Znf653 (Zinc finger protein 653), Mus musculus

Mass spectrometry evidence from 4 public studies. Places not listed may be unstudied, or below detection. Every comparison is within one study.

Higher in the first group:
- early pachytene vs zygotene spermatocytes, in sorted male germ cells from mouse testis: 1.7× (n=3)

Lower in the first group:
- Myc knockout vs control, in splenic follicular B cells from mice, sorted and activated in culture with anti-IgM and IL-4 for 24 h: 2× (n=3)
- anti-CD40 (40 h) vs naive, in B cells purified from lymph nodes of adult C57BL/6 mice: quantified only in naive (n=3)
- anti-IgM + IL-4 (40 h) vs naive, in B cells purified from lymph nodes of adult C57BL/6 mice: 2.8× (n=3)

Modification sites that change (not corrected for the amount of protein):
- S182 phosphorylation (Q6YND2): ruxolitinib and EPO vs EPO alone, wild-type JAK2, in mouse Ba/F3 pro-B cells expressing JAK2: 1.8× higher (n=4)
- S182 phosphorylation (Q6YND2): 72 h of epiblast-like cell induction vs untreated, in mouse embryonic stem cells (E14TG2a) differentiated towards epiblast-like cells: 2.2× higher (n=4)